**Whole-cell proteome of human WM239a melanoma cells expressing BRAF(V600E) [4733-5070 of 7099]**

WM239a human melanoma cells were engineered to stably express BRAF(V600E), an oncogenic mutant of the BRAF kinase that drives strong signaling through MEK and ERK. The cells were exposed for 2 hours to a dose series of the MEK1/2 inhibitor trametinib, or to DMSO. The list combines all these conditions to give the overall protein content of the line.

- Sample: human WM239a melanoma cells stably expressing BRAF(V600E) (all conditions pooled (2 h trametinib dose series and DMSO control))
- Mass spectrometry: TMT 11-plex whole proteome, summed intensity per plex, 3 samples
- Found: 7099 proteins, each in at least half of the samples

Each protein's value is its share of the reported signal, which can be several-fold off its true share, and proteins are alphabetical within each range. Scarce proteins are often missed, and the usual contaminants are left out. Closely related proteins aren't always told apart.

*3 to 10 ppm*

| symbol | description |
| --- | --- |
| ABRAXAS2 | BRISC complex subunit Abraxas 2 |
| ACBD5 | Acyl-CoA-binding domain-containing protein 5 |
| ACTR10 | Actin-related protein 10 |
| ACTR8 | Actin-related protein 8 |
| ACVR1 | Activin receptor type-1 |
| ADD3 | Gamma-adducin |
| ADO | 2-aminoethanethiol dioxygenase |
| AGA | N(4)-(beta-N-acetylglucosaminyl)-L-asparaginase |
| AGPAT3 | 1-acyl-sn-glycerol-3-phosphate acyltransferase gamma |
| AKAP10 | A-kinase anchor protein 10, mitochondrial |
| AKAP13 | A-kinase anchor protein 13 |
| ALKBH5 | RNA demethylase ALKBH5 |
| AMFR | E3 ubiquitin-protein ligase AMFR |
| ANKIB1 | Ankyrin repeat and IBR domain-containing protein 1 |
| ANKMY2 | Ankyrin repeat and MYND domain-containing protein 2 |
| ANKRD50 | Ankyrin repeat domain-containing protein 50 |
| ANKRD54 | Ankyrin repeat domain-containing protein 54 |
| ANKZF1 | tRNA endonuclease ANKZF1 |
| AP1S1 | AP-1 complex subunit sigma-1A |
| APBA1 | Amyloid-beta A4 precursor protein-binding family A member 1 |
| APOBEC3F | DNA dC->dU-editing enzyme APOBEC-3F |
| ARG2 | Arginase-2, mitochondrial |
| ARHGAP42 | Rho GTPase-activating protein 42 |
| ARLN | Sarcoplasmic/endoplasmic reticulum calcium ATPase regulator ARLN |
| ATF7IP | Activating transcription factor 7-interacting protein 1 |
| ATG101 | Autophagy-related protein 101 |
| ATP11C | Phospholipid-transporting ATPase IG |
| ATP13A3 | Polyamine-transporting ATPase 13A3 |
| ATP9A | Probable phospholipid-transporting ATPase IIA |
| BACE2 | Beta-secretase 2 |
| BACH1 | Transcription regulator protein BACH1 |
| BCL2A1 | Bcl-2-related protein A1 |
| BIN3 | Bridging integrator 3 |
| BRD7 | Bromodomain-containing protein 7 |
| C14orf119 | Uncharacterized protein C14orf119 |
| C15orf40 | UPF0235 protein C15orf40 |
| C1GALT1 | Glycoprotein-N-acetylgalactosamine 3-beta-galactosyltransferase 1 |
| C1orf52 | UPF0690 protein C1orf52 |
| CAVIN3 | Caveolae-associated protein 3 |
| CCDC138 | Coiled-coil domain-containing protein 138 |
| CCNT1 | Cyclin-T1 |
| CDC123 | Translation initiation factor eIF2 assembly protein |
| CDKN1A | Cyclin-dependent kinase inhibitor 1 |
| CEP152 | Centrosomal protein of 152 kDa |
| CEP20 | Centrosomal protein 20 |
| CEP350 | Centrosome-associated protein 350 |
| CEPT1 | Choline/ethanolaminephosphotransferase 1 |
| CHD2 | Chromodomain-helicase-DNA-binding protein 2 |
| CHST11 | Carbohydrate sulfotransferase 11 |
| CHUK | Inhibitor of nuclear factor kappa-B kinase subunit alpha |
| CIZ1 | Cip1-interacting zinc finger protein |
| CKAP2L | Cytoskeleton-associated protein 2-like |
| CKS2 | Cyclin-dependent kinases regulatory subunit 2 |
| CLCN3 | H(+)/Cl(-) exchange transporter 3 |
| CLEC2B | C-type lectin domain family 2 member B |
| CMTM7 | CKLF-like MARVEL transmembrane domain-containing protein 7 |
| CNNM4 | Metal transporter CNNM4 |
| COL9A3 | Collagen alpha-3(IX) chain |
| COQ8A | Atypical kinase COQ8A, mitochondrial |
| CPEB4 | Cytoplasmic polyadenylation element-binding protein 4 |
| CPNE8 | Copine-8 |
| CPSF4 | Cleavage and polyadenylation specificity factor subunit 4 |
| CRBN | Protein cereblon |
| CTU2 | Cytoplasmic tRNA 2-thiolation protein 2 |
| DAAM1 | Disheveled-associated activator of morphogenesis 1 |
| DDA1 | DET1- and DDB1-associated protein 1 |
| DDX19B | ATP-dependent RNA helicase DDX19B |
| DERPC | Decreased expression in renal and prostate cancer protein |
| DHRS11 | Dehydrogenase/reductase SDR family member 11 |
| DHRS7B | Dehydrogenase/reductase SDR family member 7B |
| DHX40 | Probable ATP-dependent RNA helicase DHX40 |
| DHX57 | Putative ATP-dependent RNA helicase DHX57 |
| DNAJC21 | DnaJ homolog subfamily C member 21 |
| DPAGT1 | UDP-N-acetylglucosamine--dolichyl-phosphate N-acetylglucosaminephosphotransferase |
| DPY30 | Protein dpy-30 homolog |
| DSN1 | Kinetochore-associated protein DSN1 homolog |
| DTNBP1 | Dysbindin |
| DUS2 | tRNA-dihydrouridine(20) synthase [NAD(P)+]-like |
| DVL2 | Segment polarity protein dishevelled homolog DVL-2 |
| EAPP | E2F-associated phosphoprotein |
| ECD | Protein ecdysoneless homolog |
| EDEM1 | ER degradation-enhancing alpha-mannosidase-like protein 1 |
| EHD3 | EH domain-containing protein 3 |
| ELMO1 | Engulfment and cell motility protein 1 |
| ELOVL5 | Very long chain fatty acid elongase 5 |
| ENGASE | Cytosolic endo-beta-N-acetylglucosaminidase |
| EP300 | Histone acetyltransferase p300 |
| ERCC1 | DNA excision repair protein ERCC-1 |
| ERCC5 | DNA excision repair protein ERCC-5 |
| ERMP1 | Endoplasmic reticulum metallopeptidase 1 |
| ESRRA | Steroid hormone receptor ERR1 |
| ETFDH | Electron transfer flavoprotein-ubiquinone oxidoreductase, mitochondrial |
| EXOC6 | Exocyst complex component 6 |
| F11R | Junctional adhesion molecule A |
| FAM177A1 | Protein FAM177A1 |
| FAM234A | Protein FAM234A |
| FAR2 | Fatty acyl-CoA reductase 2 |
| FBXO11 | F-box only protein 11 |
| FBXO3 | F-box only protein 3 |
| FBXO38 | F-box only protein 38 |
| FCF1 | rRNA-processing protein FCF1 homolog |
| FHIP2A | FHF complex subunit HOOK interacting protein 2A |
| FLYWCH2 | FLYWCH family member 2 |
| FMNL3 | Formin-like protein 3 |
| FTSJ1 | tRNA (cytidine(32)/guanosine(34)-2'-O)-methyltransferase |
| FZD6 | Frizzled-6 |
| G6PC3 | Glucose-6-phosphatase 3 |
| GAGE13/GAGE2D/GAGE2A/… | G antigen 13 |
| GALNS | N-acetylgalactosamine-6-sulfatase |
| GAMT | Guanidinoacetate N-methyltransferase |
| GAS2L3 | GAS2-like protein 3 |
| GHITM | Growth hormone-inducible transmembrane protein |
| GINS1 | DNA replication complex GINS protein PSF1 |
| GLCE | D-glucuronyl C5-epimerase |
| GLUD2 | Glutamate dehydrogenase 2, mitochondrial |
| GNG10 | Guanine nucleotide-binding protein G(I)/G(S)/G(O) subunit gamma-10 |
| GOLT1B | Vesicle transport protein GOT1B |
| GPALPP1 | GPALPP motifs-containing protein 1 |
| GPC4 | Glypican-4 |
| GPR180 | Integral membrane protein GPR180 |
| GPR89B/GPR89A | Golgi pH regulator B |
| GRK2 | Beta-adrenergic receptor kinase 1 |
| GTPBP2 | GTP-binding protein 2 |
| H1-1 | Histone H1.1 |
| HEMK2 | Methyltransferase HEMK2 |
| HLTF | Helicase-like transcription factor |
| HRAS | GTPase HRas |
| IBTK | Inhibitor of Bruton tyrosine kinase |
| IGF1R | Insulin-like growth factor 1 receptor |
| INTS12 | Integrator complex subunit 12 |
| INTS14 | Integrator complex subunit 14 |
| INTS2 | Integrator complex subunit 2 |
| INTS8 | Integrator complex subunit 8 |
| IRAK4 | Interleukin-1 receptor-associated kinase 4 |
| KAT6A | Histone acetyltransferase KAT6A |
| KCT2 | Keratinocyte-associated transmembrane protein 2 |
| KDM1B | Lysine-specific histone demethylase 2 |
| KDM3A | Lysine-specific demethylase 3A |
| KDM5A | Lysine-specific demethylase 5A |
| KIN | DNA/RNA-binding protein KIN17 |
| KMT2A | Histone-lysine N-methyltransferase 2A |
| KNL1 | Outer kinetochore KNL1 complex subunit KNL1 |
| LAMB2 | Laminin subunit beta-2 |
| LCMT2 | tRNA wybutosine-synthesizing protein 4 |
| LENG8 | Leukocyte receptor cluster member 8 |
| LONP2 | Lon protease homolog 2, peroxisomal |
| LOXL2 | Lysyl oxidase homolog 2 |
| LRCH3 | DISP complex protein LRCH3 |
| LRP2 | Low-density lipoprotein receptor-related protein 2 |
| LRSAM1 | E3 ubiquitin-protein ligase LRSAM1 |
| LZTS2 | Leucine zipper putative tumor suppressor 2 |
| MAEA | E3 ubiquitin-protein transferase MAEA |
| MALSU1 | Mitochondrial assembly of ribosomal large subunit protein 1 |
| MAN2A1 | Alpha-mannosidase 2 |
| MAN2B2 | Epididymis-specific alpha-mannosidase |
| MAP2K6 | Dual specificity mitogen-activated protein kinase kinase 6 |
| MAP3K1 | Mitogen-activated protein kinase kinase kinase 1 |
| MAP3K2 | Mitogen-activated protein kinase kinase kinase 2 |
| MAP3K4 | Mitogen-activated protein kinase kinase kinase 4 |
| MAP7 | Ensconsin |
| MAP7D1 | MAP7 domain-containing protein 1 |
| MAU2 | MAU2 chromatid cohesion factor homolog |
| MEAF6 | Chromatin modification-related protein MEAF6 |
| MED15 | Mediator of RNA polymerase II transcription subunit 15 |
| MED27 | Mediator of RNA polymerase II transcription subunit 27 |
| MED6 | Mediator of RNA polymerase II transcription subunit 6 |
| METTL15 | 12S rRNA N(4)-cytidine methyltransferase METTL15 |
| METTL8 | tRNA N(3)-cytidine methyltransferase METTL8, mitochondrial |
| MFN1 | Mitofusin-1 |
| MGAT4B | Alpha-1,3-mannosyl-glycoprotein 4-beta-N-acetylglucosaminyltransferase B |
| MIB1 | E3 ubiquitin-protein ligase MIB1 |
| MIOS | GATOR2 complex protein MIOS |
| MIS12 | Protein MIS12 homolog |
| MMTAG2 | Multiple myeloma tumor-associated protein 2 |
| MON1B | Vacuolar fusion protein MON1 homolog B |
| MORC2 | ATPase MORC2 |
| MPHOSPH8 | M-phase phosphoprotein 8 |
| MRPL51 | Large ribosomal subunit protein mL51 |
| MRPL52 | Large ribosomal subunit protein mL52 |
| MYEF2 | Myelin expression factor 2 |
| MYLK | Myosin light chain kinase, smooth muscle |
| NADSYN1 | Glutamine-dependent NAD(+) synthetase |
| NAT14 | Probable N-acetyltransferase 14 |
| NCBP3 | Nuclear cap-binding protein subunit 3 |
| NDUFAF1 | Complex I intermediate-associated protein 30, mitochondrial |
| NEFL | Neurofilament light polypeptide |
| NEURL4 | Neuralized-like protein 4 |
| NF2 | Merlin |
| NFATC2IP | NFATC2-interacting protein |
| NFYC | Nuclear transcription factor Y subunit gamma |
| NGRN | Neugrin |
| NIN | Ninein |
| NKAP | NF-kappa-B-activating protein |
| NMNAT1 | Nicotinamide/nicotinic acid mononucleotide adenylyltransferase 1 |
| NOL12 | Nucleolar protein 12 |
| NOL9 | Polynucleotide 5'-hydroxyl-kinase NOL9 |
| NOP9 | Nucleolar protein 9 |
| NSD2 | Histone-lysine N-methyltransferase NSD2 |
| NT5C3B | 7-methylguanosine phosphate-specific 5'-nucleotidase |
| NUMBL | Numb-like protein |
| NUP35 | Nucleoporin NUP35 |
| OFD1 | Centriole and centriolar satellite protein OFD1 |
| ORC3 | Origin recognition complex subunit 3 |
| ORC6 | Origin recognition complex subunit 6 |
| PACS1 | Phosphofurin acidic cluster sorting protein 1 |
| PAFAH2 | Platelet-activating factor acetylhydrolase 2, cytoplasmic |
| PAN3 | PAN2-PAN3 deadenylation complex subunit PAN3 |
| PANX1 | Pannexin-1 |
| PAWR | PRKC apoptosis WT1 regulator protein |
| PDCD2 | Programmed cell death protein 2 |
| PDCD2L | Programmed cell death protein 2-like |
| PDCL | Phosducin-like protein |
| PDSS2 | All trans-polyprenyl-diphosphate synthase PDSS2 |
| PEG10 | Retrotransposon-derived protein PEG10 |
| PEX16 | Peroxisomal membrane protein PEX16 |
| PHC3 | Polyhomeotic-like protein 3 |
| PIK3CA | Phosphatidylinositol 4,5-bisphosphate 3-kinase catalytic subunit alpha isoform |
| PIP4P1 | Type 1 phosphatidylinositol 4,5-bisphosphate 4-phosphatase |
| PKP4 | Plakophilin-4 |
| PLAUR | Urokinase plasminogen activator surface receptor |
| PLEKHM2 | Pleckstrin homology domain-containing family M member 2 |
| PLGRKT | Plasminogen receptor (KT) |
| PLPP3 | Phospholipid phosphatase 3 |
| PLSCR1 | Phospholipid scramblase 1 |
| PM20D2 | Xaa-Arg dipeptidase |
| PMS1 | PMS1 protein homolog 1 |
| POLE4 | DNA polymerase epsilon subunit 4 |
| POLR2I | DNA-directed RNA polymerase II subunit RPB9 |
| POLR2M | DNA-directed RNA polymerase II subunit GRINL1A |
| POLR3D | DNA-directed RNA polymerase III subunit RPC4 |
| PRKAB1 | 5'-AMP-activated protein kinase subunit beta-1 |
| PRKAR2B | cAMP-dependent protein kinase type II-beta regulatory subunit |
| PRKCA | Protein kinase C alpha type |
| PRKCI | Protein kinase C iota type |
| PRPF18 | Pre-mRNA-splicing factor 18 |
| PTPRA | Receptor-type tyrosine-protein phosphatase alpha |
| PTPRS | Receptor-type tyrosine-protein phosphatase S |
| PVR | Poliovirus receptor |
| RAB5IF | GEL complex subunit OPTI |
| RABEPK | Rab9 effector protein with kelch motifs |
| RALGAPA2 | Ral GTPase-activating protein subunit alpha-2 |
| RAP2C | Ras-related protein Rap-2c |
| RASSF8 | Ras association domain-containing protein 8 |
| RDH13 | Retinol dehydrogenase 13 |
| RFT1 | Man(5)GlcNAc(2)-PP-dolichol translocation protein RFT1 |
| RFTN2 | Raftlin-2 |
| RHBDF1 | Inactive rhomboid protein 1 |
| RHOBTB3 | Rho-related BTB domain-containing protein 3 |
| RING1 | E3 ubiquitin-protein ligase RING1 |
| RMND5A | E3 ubiquitin-protein transferase RMND5A |
| RNASEH2C | Ribonuclease H2 subunit C |
| RND3 | Rho-related GTP-binding protein RhoE |
| RNF25 | E3 ubiquitin-protein ligase RNF25 |
| RPUSD2 | Pseudouridylate synthase RPUSD2 |
| RRAS | Ras-related protein R-Ras |
| RWDD4 | RWD domain-containing protein 4 |
| S100A16 | Protein S100-A16 |
| SAP130 | Histone deacetylase complex subunit SAP130 |
| SCAP | Sterol regulatory element-binding protein cleavage-activating protein |
| SCLY | Selenocysteine lyase |
| SDF2 | Stromal cell-derived factor 2 |
| SECISBP2L | Selenocysteine insertion sequence-binding protein 2-like |
| SENP6 | Sentrin-specific protease 6 |
| SERINC3 | Serine incorporator 3 |
| SGSM3 | Small G protein signaling modulator 3 |
| SGTB | Small glutamine-rich tetratricopeptide repeat-containing protein beta |
| SH3PXD2A | SH3 and PX domain-containing protein 2A |
| SIRT5 | NAD-dependent protein deacylase sirtuin-5, mitochondrial |
| SKA3 | Spindle and kinetochore-associated protein 3 |
| SLC24A5 | Sodium/potassium/calcium exchanger 5 |
| SLC30A7 | Zinc transporter 7 |
| SLC31A1 | High affinity copper uptake protein 1 |
| SLC38A2 | Sodium-coupled neutral amino acid symporter 2 |
| SLC39A6 | Zinc transporter ZIP6 |
| SLC6A6 | Sodium- and chloride-dependent taurine transporter |
| SLMAP | Sarcolemmal membrane-associated protein |
| SMARCA2 | SWI/SNF-related matrix-associated actin-dependent regulator of chromatin subfamily A member 2 |
| SMIM12 | Small integral membrane protein 12 |
| SNUPN | Snurportin-1 |
| SNX11 | Sorting nexin-11 |
| SNX13 | Sorting nexin-13 |
| SOX5 | Transcription factor SOX-5 |
| SPG11 | Spatacsin |
| SREK1IP1 | Protein SREK1IP1 |
| SRPX | Sushi repeat-containing protein SRPX |
| ST3GAL6 | Type 2 lactosamine alpha-2,3-sialyltransferase |
| STBD1 | Starch-binding domain-containing protein 1 |
| STX17 | Syntaxin-17 |
| SUOX | Sulfite oxidase, mitochondrial |
| TANC2 | Protein TANC2 |
| TARBP1 | tRNA (guanosine(18)-2'-O)-methyltransferase TARBP1 |
| TCEAL3/TCEAL6/TCEAL5 | Transcription elongation factor A protein-like 3 |
| TCEAL4 | Transcription elongation factor A protein-like 4 |
| TENT4B | Terminal nucleotidyltransferase 4B |
| TGFBRAP1 | Transforming growth factor-beta receptor-associated protein 1 |
| TLK1 | Serine/threonine-protein kinase tousled-like 1 |
| TMEM19 | Transmembrane protein 19 |
| TNIP1 | TNFAIP3-interacting protein 1 |
| TOR3A | Torsin-3A |
| TPBG | Trophoblast glycoprotein |
| TRAF1 | TNF receptor-associated factor 1 |
| TRAPPC5 | Trafficking protein particle complex subunit 5 |
| TRAPPC9 | Trafficking protein particle complex subunit 9 |
| TRIM21 | E3 ubiquitin-protein ligase TRIM21 |
| TRMT61A | tRNA (adenine(58)-N(1))-methyltransferase catalytic subunit TRMT61A |
| TRUB2 | Pseudouridylate synthase TRUB2, mitochondrial |
| TSEN15 | tRNA-splicing endonuclease subunit Sen15 |
| TSR2 | Pre-rRNA-processing protein TSR2 homolog |
| TUBGCP4 | Gamma-tubulin complex component 4 |
| TYW1/TYW1B | S-adenosyl-L-methionine-dependent tRNA 4-demethylwyosine synthase TYW1 |
| UXT | Protein UXT |
| VAV2 | Guanine nucleotide exchange factor VAV2 |
| VPS39 | Vam6/Vps39-like protein |
| VPS8 | Vacuolar protein sorting-associated protein 8 homolog |
| VTI1A | Vesicle transport through interaction with t-SNAREs homolog 1A |
| WAC | WW domain-containing adapter protein with coiled-coil |
| WASHC3 | WASH complex subunit 3 |
| WDR41 | WD repeat-containing protein 41 |
| WDR55 | WD repeat-containing protein 55 |
| WDSUB1 | WD repeat, SAM and U-box domain-containing protein 1 |
| ZBTB10 | Zinc finger and BTB domain-containing protein 10 |
| ZBTB7A | Zinc finger and BTB domain-containing protein 7A |
| ZC2HC1A | Zinc finger C2HC domain-containing protein 1A |
| ZC3H7B | Zinc finger CCCH domain-containing protein 7B |
| ZCCHC4 | rRNA N(6)-adenosine-methyltransferase ZCCHC4 |
| ZDHHC13 | Palmitoyltransferase ZDHHC13 |
| ZFYVE1 | Zinc finger FYVE domain-containing protein 1 |
| ZFYVE26 | Zinc finger FYVE domain-containing protein 26 |
| ZMIZ1 | Zinc finger MIZ domain-containing protein 1 |
| ZNF346 | Zinc finger protein 346 |
| ZNF384 | Zinc finger protein 384 |
| ZNF516 | Zinc finger protein 516 |
| ZNF532 | Zinc finger protein 532 |
| ZNF593 | Zinc finger protein 593 |
| ZNF706 | Zinc finger protein 706 |
| ZNF813/ZNF761 | Zinc finger protein 813 |
| ZNG1A/ZNG1B | Zinc-regulated GTPase metalloprotein activator 1A |
| ZYG11B | Protein zyg-11 homolog B |